Chaetomium thermophilum threonine--tRNA ligase (CTHT_0048800)

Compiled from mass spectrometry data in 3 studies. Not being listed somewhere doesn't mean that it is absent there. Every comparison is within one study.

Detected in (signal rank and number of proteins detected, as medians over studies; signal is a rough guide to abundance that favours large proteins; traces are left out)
* mycelium  rank 93 of 3700 (1 study)
* cultured cells  rank 480 of 5000 (1 study)

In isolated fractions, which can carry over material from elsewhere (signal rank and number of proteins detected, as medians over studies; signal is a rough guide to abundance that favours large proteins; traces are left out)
* cultured cells, high-molecular-weight SEC fractions  rank 200 of 3000 (1 study)